Staphylococcus aureus ABC transporter, ATP-binding protein (SAUSA300_0271)

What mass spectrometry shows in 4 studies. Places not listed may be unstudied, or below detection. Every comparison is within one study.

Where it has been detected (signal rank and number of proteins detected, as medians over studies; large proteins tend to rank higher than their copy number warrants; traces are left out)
- cultured cells: rank 1000 of 1700 (2 studies, 720 to 1300)

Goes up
- Staphylococcus aureus USA300 JE2 cultures in BHI broth; cefazolin (16 µg/mL) vs untreated: 1.9-fold (n=3)

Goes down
- Staphylococcus aureus USA300 Lac (JE2) cells; 6 µM L15 (5 h) vs DMSO: 2.6-fold (n=4)
- cells of Staphylococcus aureus USA300 LAC grown in TSB; 6 h vs 3 h of growth: 1.8-fold (n=4)
- cells of Staphylococcus aureus USA300 LAC grown in TSB; 16 h vs 3 h of growth: 2.3-fold (n=4)